**Med18 Mediator of RNA polymerase II transcription subunit 18, Rattus norvegicus**

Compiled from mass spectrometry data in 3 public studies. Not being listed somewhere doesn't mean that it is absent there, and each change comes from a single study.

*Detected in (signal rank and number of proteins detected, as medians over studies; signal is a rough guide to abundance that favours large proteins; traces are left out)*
R28 cells: #2200 of 4200 (1 study)
INS-1E cells: #4800 of 10000 (1 study)
heart primordium: #4900 of 7200 (1 study)
primitive heart tube: #4900 of 7100 (1 study)

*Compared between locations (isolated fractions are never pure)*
Rattus norvegicus INS-1E cells; cytoplasm vs total lysate: 1.6x lower (n=3)